**Chlamydomonas reinhardtii CHLRE_08g377350v5 (Guanylate kinase 1)**

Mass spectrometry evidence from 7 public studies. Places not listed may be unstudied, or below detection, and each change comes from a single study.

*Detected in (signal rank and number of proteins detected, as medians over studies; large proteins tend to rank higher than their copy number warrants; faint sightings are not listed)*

• cultured cells	no. 2400 of 5300 (5 studies, 1200 to 4300)

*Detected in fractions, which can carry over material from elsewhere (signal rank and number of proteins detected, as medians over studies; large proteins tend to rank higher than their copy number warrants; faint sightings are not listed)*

• cultured cells, cilia	no. 110 of 820 (1 study)
• cilia	no. 220 of 1100 (1 study)